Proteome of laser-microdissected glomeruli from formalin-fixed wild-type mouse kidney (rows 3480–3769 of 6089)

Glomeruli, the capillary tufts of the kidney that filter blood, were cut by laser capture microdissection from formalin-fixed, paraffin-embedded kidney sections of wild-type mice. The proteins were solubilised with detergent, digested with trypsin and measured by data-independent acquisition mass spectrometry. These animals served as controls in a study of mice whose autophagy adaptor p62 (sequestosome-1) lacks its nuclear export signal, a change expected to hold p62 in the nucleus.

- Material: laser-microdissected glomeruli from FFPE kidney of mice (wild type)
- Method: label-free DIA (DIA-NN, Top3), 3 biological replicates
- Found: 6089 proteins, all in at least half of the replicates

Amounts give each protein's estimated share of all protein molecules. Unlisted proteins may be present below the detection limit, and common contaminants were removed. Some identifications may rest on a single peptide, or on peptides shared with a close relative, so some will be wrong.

3480. Exosc4 Exosome complex component RRP41 | 34 ppm
3481. Trim3 Tripartite motif-containing protein 3 | 34 ppm
3482. Smug1 Single-strand selective monofunctional uracil DNA glycosylase | 34 ppm
3483. Clcnkb/Clcnka Chloride channel protein ClC-Kb | 34 ppm
3484. Nod1 Nucleotide-binding oligomerization domain-containing protein 1 | 34 ppm
3485. B3galt6 Beta-1,3-galactosyltransferase 6 | 34 ppm
3486. Pag1 Phosphoprotein associated with glycosphingolipid-enriched microdomains 1 | 34 ppm
3487. Plg Plasminogen | 34 ppm
3488. Tmx3 Protein disulfide-isomerase TMX3 | 34 ppm
3489. Trappc2l Trafficking protein particle complex subunit 2-like protein | 34 ppm
3490. Selenoo Protein adenylyltransferase SelO, mitochondrial | 34 ppm
3491. Sap130 Histone deacetylase complex subunit SAP130 | 34 ppm
3492. Syne3 Nesprin-3 | 34 ppm
3493. Qrich1 Transcriptional regulator QRICH1 | 34 ppm
3494. Pcolce Procollagen C-endopeptidase enhancer 1 | 34 ppm
3495. Trim56 E3 ubiquitin-protein ligase TRIM56 | 34 ppm
3496. Atxn2 Ataxin-2 | 34 ppm
3497. Ado 2-aminoethanethiol dioxygenase | 34 ppm
3498. Trim32 E3 ubiquitin-protein ligase TRIM32 | 34 ppm
3499. Psph Phosphoserine phosphatase | 34 ppm
3500. Ccz1 Vacuolar fusion protein CCZ1 homolog | 34 ppm
3501. Insr Insulin receptor | 34 ppm
3502. Mcur1 Mitochondrial calcium uniporter regulator 1 | 34 ppm
3503. Papola Poly(A) polymerase alpha | 34 ppm
3504. Cd5 T-cell surface glycoprotein CD5 | 34 ppm
3505. Nemf Ribosome quality control complex subunit NEMF | 34 ppm
3506. Nhsl2 NHS-like protein 2 | 34 ppm
3507. Smpd4 Sphingomyelin phosphodiesterase 4 | 34 ppm
3508. Jmjd7 Bifunctional peptidase and (3S)-lysyl hydroxylase Jmjd7 | 33 ppm
3509. Bcl9l B-cell CLL/lymphoma 9-like protein | 33 ppm
3510. Tmem168 Transmembrane protein 168 | 33 ppm
3511. Terf2 Telomeric repeat-binding factor 2 | 33 ppm
3512. Dock8 Dedicator of cytokinesis protein 8 | 33 ppm
3513. Limd1 LIM domain-containing protein 1 | 33 ppm
3514. Arhgap5 Rho GTPase-activating protein 5 | 33 ppm
3515. Dtd2 D-aminoacyl-tRNA deacylase 2 | 33 ppm
3516. Washc2 WASH complex subunit 2 | 33 ppm
3517. Fmnl1 Formin-like protein 1 | 33 ppm
3518. Oga Protein O-GlcNAcase | 33 ppm
3519. Amfr E3 ubiquitin-protein ligase AMFR | 33 ppm
3520. Bag2 BAG family molecular chaperone regulator 2 | 33 ppm
3521. Mical3 [F-actin]-monooxygenase MICAL3 | 33 ppm
3522. Ints2 Integrator complex subunit 2 | 33 ppm
3523. Naprt Nicotinate phosphoribosyltransferase | 33 ppm
3524. Spg7 Mitochondrial inner membrane m-AAA protease component paraplegin | 33 ppm
3525. Arfgef1 Brefeldin A-inhibited guanine nucleotide-exchange protein 1 | 33 ppm
3526. Nfix Nuclear factor 1 X-type | 33 ppm, found in 2 of 3
3527. Pot1 Protection of telomeres protein 1 | 33 ppm, found in 2 of 3
3528. Morf4l2 Mortality factor 4-like protein 2 | 33 ppm
3529. Elp3 Elongator complex protein 3 | 33 ppm
3530. Epn1 Epsin-1 | 33 ppm
3531. Aaas Aladin | 33 ppm
3532. Eif2b2 Translation initiation factor eIF2B subunit beta | 33 ppm, found in 2 of 3
3533. Foxc2 Forkhead box protein C2 | 33 ppm
3534. Atp9a Probable phospholipid-transporting ATPase IIA | 33 ppm
3535. Nmi N-myc-interactor | 33 ppm
3536. Usp4 Ubiquitin carboxyl-terminal hydrolase 4 | 33 ppm
3537. Cdc40 Pre-mRNA-processing factor 17 | 33 ppm
3538. Gigyf2 GRB10-interacting GYF protein 2 | 33 ppm
3539. Zhx3 Zinc fingers and homeoboxes protein 3 | 33 ppm
3540. Pcif1 mRNA (2'-O-methyladenosine-N(6)-)-methyltransferase | 33 ppm
3541. Prkci Protein kinase C iota type | 33 ppm
3542. Sdhaf1 Succinate dehydrogenase assembly factor 1, mitochondrial | 33 ppm
3543. Sestd1 SEC14 domain and spectrin repeat-containing protein 1 | 33 ppm
3544. Mrpl13 Large ribosomal subunit protein uL13m | 33 ppm
3545. Ppp1r10 Serine/threonine-protein phosphatase 1 regulatory subunit 10 | 33 ppm
3546. Pik3r4 Phosphoinositide 3-kinase regulatory subunit 4 | 33 ppm
3547. Hspbp1 Hsp70-binding protein 1 | 33 ppm
3548. Thumpd3 tRNA (guanine(6)-N(2))-methyltransferase THUMP3 | 33 ppm
3549. Rbm47 RNA-binding protein 47 | 33 ppm
3550. Washc4 WASH complex subunit 4 | 33 ppm
3551. Cdk2 Cyclin-dependent kinase 2 | 33 ppm
3552. Trabd TraB domain-containing protein | 33 ppm
3553. Rbm17 Splicing factor 45 | 33 ppm
3554. Rmdn1 Regulator of microtubule dynamics protein 1 | 33 ppm
3555. Cnn1 Calponin-1 | 33 ppm, found in 2 of 3
3556. S100a1 Protein S100-A1 | 32 ppm
3557. Mfn1 Mitofusin-1 | 32 ppm
3558. Sra1 Steroid receptor RNA activator 1 | 32 ppm
3559. Camsap2 Calmodulin-regulated spectrin-associated protein 2 | 32 ppm
3560. Dpp8 Dipeptidyl peptidase 8 | 32 ppm
3561. Sel1l Protein sel-1 homolog 1 | 32 ppm
3562. Arnt Aryl hydrocarbon receptor nuclear translocator | 32 ppm
3563. Tor4a Torsin-4A | 32 ppm
3564. Scamp1 Secretory carrier-associated membrane protein 1 | 32 ppm, found in 2 of 3
3565. Galnt1 Polypeptide N-acetylgalactosaminyltransferase 1 | 32 ppm
3566. Mapkapk2 MAP kinase-activated protein kinase 2 | 32 ppm
3567. Rala Ras-related protein Ral-A | 32 ppm, found in 2 of 3
3568. Mrpl24 Large ribosomal subunit protein uL24m | 32 ppm
3569. Csnk2a1 Casein kinase II subunit alpha | 32 ppm
3570. Rabggtb Geranylgeranyl transferase type-2 subunit beta | 32 ppm
3571. Q80WR5 UPF0688 protein C1orf174 homolog | 32 ppm
3572. Pcbp3 Poly(rC)-binding protein 3 | 32 ppm
3573. Xrn2 5'-3' exoribonuclease 2 | 32 ppm
3574. Copz2 Coatomer subunit zeta-2 | 32 ppm
3575. Csnk1g3/Csnk1g1/Csnk1g2 Casein kinase I isoform gamma-3 | 32 ppm
3576. Nt5c3a Cytosolic 5'-nucleotidase 3A | 32 ppm
3577. Srpra Signal recognition particle receptor subunit alpha | 32 ppm
3578. Rabep1 Rab GTPase-binding effector protein 1 | 32 ppm
3579. Ces2e Pyrethroid hydrolase Ces2e | 32 ppm
3580. Fermt1 Fermitin family homolog 1 | 32 ppm
3581. Gys1 Glycogen [starch] synthase, muscle | 32 ppm
3582. Myct1 Myc target protein 1 | 32 ppm
3583. Abraxas1 BRCA1-A complex subunit Abraxas 1 | 32 ppm
3584. Cog8 Conserved oligomeric Golgi complex subunit 8 | 32 ppm
3585. Mki67 Proliferation marker protein Ki-67 | 32 ppm
3586. Stim1 Stromal interaction molecule 1 | 32 ppm
3587. Tmub1 Transmembrane and ubiquitin-like domain-containing protein 1 | 32 ppm
3588. Dnajc11 DnaJ homolog subfamily C member 11 | 32 ppm
3589. Cdh11 Cadherin-11 | 32 ppm
3590. Wdr18 WD repeat-containing protein 18 | 32 ppm
3591. Arsb Arylsulfatase B | 32 ppm
3592. Ces1 Liver carboxylesterase 1 | 32 ppm, found in 2 of 3
3593. Ndufa4l2 NADH dehydrogenase [ubiquinone] 1 alpha subcomplex subunit 4-like 2 | 32 ppm
3594. Ash2l Set1/Ash2 histone methyltransferase complex subunit ASH2 | 32 ppm
3595. Saraf Store-operated calcium entry-associated regulatory factor | 32 ppm
3596. Dgkz Diacylglycerol kinase zeta | 32 ppm
3597. Msl1 Male-specific lethal 1 homolog | 32 ppm
3598. Scyl1 N-terminal kinase-like protein | 32 ppm
3599. Tmem115 Transmembrane protein 115 | 32 ppm
3600. Rhbdf1 Inactive rhomboid protein 1 | 32 ppm
3601. Dok1 Docking protein 1 | 32 ppm
3602. Rab3il1 Guanine nucleotide exchange factor for Rab-3A | 32 ppm
3603. Nceh1 Neutral cholesterol ester hydrolase 1 | 32 ppm
3604. Klhdc7a Kelch domain-containing protein 7A | 32 ppm
3605. Mcmbp Mini-chromosome maintenance complex-binding protein | 32 ppm
3606. Cops6 COP9 signalosome complex subunit 6 | 32 ppm
3607. Stard7 StAR-related lipid transfer protein 7, mitochondrial | 32 ppm
3608. Hras GTPase HRas | 32 ppm
3609. Ksr1 Kinase suppressor of Ras 1 | 32 ppm
3610. Tmem123 Porimin | 32 ppm
3611. Pigw Glucosaminyl-phosphatidylinositol-acyltransferase PIGW | 32 ppm
3612. Lrrc40 Leucine-rich repeat-containing protein 40 | 32 ppm
3613. Mib1 E3 ubiquitin-protein ligase MIB1 | 32 ppm
3614. Ddx18 ATP-dependent RNA helicase DDX18 | 32 ppm
3615. Pspc1 Paraspeckle component 1 | 32 ppm
3616. Oxsm 3-oxoacyl-[acyl-carrier-protein] synthase, mitochondrial | 32 ppm
3617. Pik3c3 Phosphatidylinositol 3-kinase catalytic subunit type 3 | 32 ppm
3618. Nucb2 Nucleobindin-2 | 32 ppm
3619. Stxbp5 Syntaxin-binding protein 5 | 32 ppm
3620. Exoc7 Exocyst complex component 7 | 32 ppm
3621. Ikbkb Inhibitor of nuclear factor kappa-B kinase subunit beta | 32 ppm
3622. Pan2 PAN2-PAN3 deadenylation complex catalytic subunit Pan2 | 32 ppm
3623. Cyp2d26 Cytochrome P450 2D26 | 31 ppm
3624. Chd8 Chromodomain-helicase-DNA-binding protein 8 | 31 ppm
3625. Prkra Interferon-inducible double-stranded RNA-dependent protein kinase activator A | 31 ppm
3626. Tmem176b Transmembrane protein 176B | 31 ppm
3627. Ube3c Ubiquitin-protein ligase E3C | 31 ppm
3628. Gpatch8 G patch domain-containing protein 8 | 31 ppm
3629. Slc38a10 Solute carrier family 38 member 10 | 31 ppm
3630. Mtm1 Myotubularin | 31 ppm
3631. Fabp1 Fatty acid-binding protein, liver | 31 ppm
3632. Cyld Ubiquitin carboxyl-terminal hydrolase CYLD | 31 ppm
3633. Psme4 Proteasome activator complex subunit 4 | 31 ppm
3634. Neo1 Neogenin | 31 ppm
3635. Mindy1 Ubiquitin carboxyl-terminal hydrolase MINDY-1 | 31 ppm
3636. Phax Phosphorylated adapter RNA export protein | 31 ppm
3637. Ess2 Splicing factor ESS-2 homolog | 31 ppm
3638. Akap1 A-kinase anchor protein 1, mitochondrial | 31 ppm
3639. Ccdc91 Coiled-coil domain-containing protein 91 | 31 ppm
3640. Abca3 Phospholipid-transporting ATPase ABCA3 | 31 ppm
3641. Otud6b Deubiquitinase OTUD6B | 31 ppm
3642. Rfc3 Replication factor C subunit 3 | 31 ppm
3643. Rps6kb2 Ribosomal protein S6 kinase beta-2 | 31 ppm
3644. Gstt1 Glutathione S-transferase theta-1 | 31 ppm
3645. Lsp1 Lymphocyte-specific protein 1 | 31 ppm
3646. Ints11 Integrator complex subunit 11 | 31 ppm
3647. Mrpl49 Large ribosomal subunit protein mL49 | 31 ppm
3648. Slc26a1 Sulfate anion transporter 1 | 31 ppm
3649. Ppp2r5c Serine/threonine-protein phosphatase 2A 56 kDa regulatory subunit gamma isoform | 31 ppm
3650. Map4k2 Mitogen-activated protein kinase kinase kinase kinase 2 | 31 ppm
3651. Gda Guanine deaminase | 31 ppm
3652. Poglut2 Protein O-glucosyltransferase 2 | 31 ppm
3653. Opa3 Optic atrophy 3 protein homolog | 31 ppm
3654. Vbp1 Prefoldin subunit 3 | 31 ppm
3655. Arap3 Arf-GAP with Rho-GAP domain, ANK repeat and PH domain-containing protein 3 | 31 ppm
3656. Gfpt1 Glutamine--fructose-6-phosphate aminotransferase [isomerizing] 1 | 31 ppm
3657. Pold1 DNA polymerase delta catalytic subunit | 31 ppm
3658. Rbm22 Pre-mRNA-splicing factor RBM22 | 31 ppm
3659. Dmgdh Dimethylglycine dehydrogenase, mitochondrial | 31 ppm
3660. Zdhhc14 Palmitoyltransferase ZDHHC14 | 31 ppm
3661. Kiaa2013 Uncharacterized protein KIAA2013 | 31 ppm
3662. Gpihbp1 Glycosylphosphatidylinositol-anchored high density lipoprotein-binding protein 1 | 31 ppm
3663. Aldh1a2 Retinal dehydrogenase 2 | 31 ppm
3664. Wdr43 WD repeat-containing protein 43 | 31 ppm
3665. Rgl1 Ral guanine nucleotide dissociation stimulator-like 1 | 31 ppm
3666. Patl1 Protein PAT1 homolog 1 | 31 ppm
3667. Alg5 Dolichyl-phosphate beta-glucosyltransferase | 31 ppm
3668. Wdr26 WD repeat-containing protein 26 | 31 ppm
3669. Rell1 RELT-like protein 1 | 31 ppm
3670. Ufm1 Ubiquitin-fold modifier 1 | 31 ppm
3671. Grsf1 G-rich sequence factor 1 | 31 ppm
3672. Ptpn13 Tyrosine-protein phosphatase non-receptor type 13 | 31 ppm
3673. Men1 Menin | 31 ppm
3674. Lyrm4 LYR motif-containing protein 4 | 31 ppm
3675. Uchl1 Ubiquitin carboxyl-terminal hydrolase isozyme L1 | 31 ppm
3676. Erlin1 Erlin-1 | 31 ppm
3677. Ranbp9 Ran-binding protein 9 | 31 ppm
3678. Endog Endonuclease G, mitochondrial | 31 ppm
3679. Rbpms2 RNA-binding protein with multiple splicing 2 | 31 ppm
3680. Tomm40 Mitochondrial import receptor subunit TOM40 homolog | 31 ppm
3681. Cc2d1a Coiled-coil and C2 domain-containing protein 1A | 31 ppm
3682. Mfn2 Mitofusin-2 | 31 ppm
3683. Ppp3r1 Calcineurin subunit B type 1 | 31 ppm
3684. Tmem209 Transmembrane protein 209 | 31 ppm
3685. Trappc14 Trafficking protein particle complex subunit 14 | 30 ppm
3686. Gpaa1 GPI-anchor transamidase component GPAA1 | 30 ppm
3687. Svep1 Sushi, von Willebrand factor type A, EGF and pentraxin domain-containing protein 1 | 30 ppm
3688. Rrp8 Ribosomal RNA-processing protein 8 | 30 ppm
3689. Jcad Junctional cadherin 5-associated protein | 30 ppm
3690. Ddx56 Probable ATP-dependent RNA helicase DDX56 | 30 ppm
3691. Cript Cysteine-rich PDZ-binding protein | 30 ppm
3692. Adi1 Acireductone dioxygenase | 30 ppm
3693. Ankrd44 Serine/threonine-protein phosphatase 6 regulatory ankyrin repeat subunit B | 30 ppm
3694. Ptprk/Ptprm Receptor-type tyrosine-protein phosphatase kappa | 30 ppm
3695. Rbfox2 RNA binding protein fox-1 homolog 2 | 30 ppm
3696. Fam76b Protein FAM76B | 30 ppm
3697. Tle5 TLE family member 5 | 30 ppm
3698. Tmf1 TATA element modulatory factor | 30 ppm
3699. Hyal2 Hyaluronidase-2 | 30 ppm
3700. Akr1b8 Aldose reductase-related protein 2 | 30 ppm
3701. Atf7ip Activating transcription factor 7-interacting protein 1 | 30 ppm
3702. Sptlc1 Serine palmitoyltransferase 1 | 30 ppm
3703. Trappc11 Trafficking protein particle complex subunit 11 | 30 ppm
3704. Hp Haptoglobin | 30 ppm
3705. Maged1 Melanoma-associated antigen D1 | 30 ppm
3706. Fam3c Protein FAM3C | 30 ppm
3707. Cpt1b Carnitine O-palmitoyltransferase 1, muscle isoform | 30 ppm
3708. Man2a2 Alpha-mannosidase 2x | 30 ppm
3709. Tubgcp2 Gamma-tubulin complex component 2 | 30 ppm
3710. Cand2 Cullin-associated NEDD8-dissociated protein 2 | 30 ppm
3711. Dennd2b DENN domain-containing protein 2B | 30 ppm
3712. Rraga/Rragb Ras-related GTP-binding protein A | 30 ppm
3713. Cdk4 Cyclin-dependent kinase 4 | 30 ppm
3714. Sarg Specifically androgen-regulated gene protein | 30 ppm
3715. Sash1 SAM and SH3 domain-containing protein 1 | 30 ppm
3716. Tnrc6b Trinucleotide repeat-containing gene 6B protein | 30 ppm
3717. Nfu1 NFU1 iron-sulfur cluster scaffold homolog, mitochondrial | 30 ppm
3718. Angptl3 Angiopoietin-related protein 3 | 30 ppm
3719. Ebna1bp2 Probable rRNA-processing protein EBP2 | 30 ppm
3720. Nkap NF-kappa-B-activating protein | 30 ppm
3721. Map1a Microtubule-associated protein 1A | 30 ppm
3722. Cnst Consortin | 30 ppm
3723. Cdan1 Codanin-1 | 30 ppm
3724. Slc4a2 Anion exchange protein 2 | 30 ppm
3725. Anapc1 Anaphase-promoting complex subunit 1 | 30 ppm
3726. Ebf1/Ebf3/Ebf2 Transcription factor COE1 | 30 ppm
3727. Tgfbr3 Transforming growth factor beta receptor type 3 | 30 ppm
3728. Tspoap1 Peripheral-type benzodiazepine receptor-associated protein 1 | 30 ppm, found in 2 of 3
3729. Gpx7 Glutathione peroxidase 7 | 30 ppm
3730. Prr12 Proline-rich protein 12 | 30 ppm
3731. Gfm1 Elongation factor G, mitochondrial | 30 ppm
3732. Cnpy4 Protein canopy homolog 4 | 30 ppm
3733. Mrps23 Small ribosomal subunit protein mS23 | 30 ppm
3734. Skic8 Superkiller complex protein 8 | 30 ppm
3735. Senp7 Sentrin-specific protease 7 | 30 ppm
3736. Nt5c2 Cytosolic purine 5'-nucleotidase | 30 ppm
3737. Nrbp2 Nuclear receptor-binding protein 2 | 30 ppm
3738. Slc9a3 Sodium/hydrogen exchanger 3 | 30 ppm
3739. Cpped1 Serine/threonine-protein phosphatase CPPED1 | 30 ppm
3740. Wdr37 WD repeat-containing protein 37 | 30 ppm
3741. Glb1 Beta-galactosidase | 30 ppm
3742. Cnot11 CCR4-NOT transcription complex subunit 11 | 30 ppm
3743. Ghitm Growth hormone-inducible transmembrane protein | 30 ppm, found in 2 of 3
3744. Mmtag2 Multiple myeloma tumor-associated protein 2 homolog | 30 ppm
3745. Parp9 Protein mono-ADP-ribosyltransferase PARP9 | 30 ppm
3746. Ahctf1 Protein ELYS | 30 ppm
3747. Zyg11b Protein zyg-11 homolog B | 30 ppm
3748. Cog2 Conserved oligomeric Golgi complex subunit 2 | 30 ppm
3749. Max Protein max | 30 ppm
3750. Zzef1 Zinc finger ZZ-type and EF-hand domain-containing protein 1 | 30 ppm
3751. Thoc6 THO complex subunit 6 homolog | 30 ppm
3752. Tbc1d5 TBC1 domain family member 5 | 30 ppm
3753. Tax1bp1 Tax1-binding protein 1 homolog | 30 ppm
3754. Ssu72 RNA polymerase II subunit A C-terminal domain phosphatase SSU72 | 29 ppm
3755. Cnot9 CCR4-NOT transcription complex subunit 9 | 29 ppm
3756. Srp14 Signal recognition particle 14 kDa protein | 29 ppm
3757. Slc7a5 Large neutral amino acids transporter small subunit 1 | 29 ppm
3758. Mrpl23 Large ribosomal subunit protein uL23m | 29 ppm
3759. Afg1l AFG1-like ATPase | 29 ppm
3760. Kyat3 Kynurenine--oxoglutarate transaminase 3 | 29 ppm
3761. Prp4k Serine/threonine-protein kinase PRP4 homolog | 29 ppm
3762. Colec11 Collectin-11 | 29 ppm
3763. Cblb E3 ubiquitin-protein ligase CBL-B | 29 ppm
3764. Nhlrc3 NHL repeat-containing protein 3 | 29 ppm
3765. Aida Axin interactor, dorsalization-associated protein | 29 ppm
3766. Txnip Thioredoxin-interacting protein | 29 ppm
3767. Cdk1 Cyclin-dependent kinase 1 | 29 ppm
3768. Ncor2 Nuclear receptor corepressor 2 | 29 ppm
3769. Usp19 Ubiquitin carboxyl-terminal hydrolase 19 | 29 ppm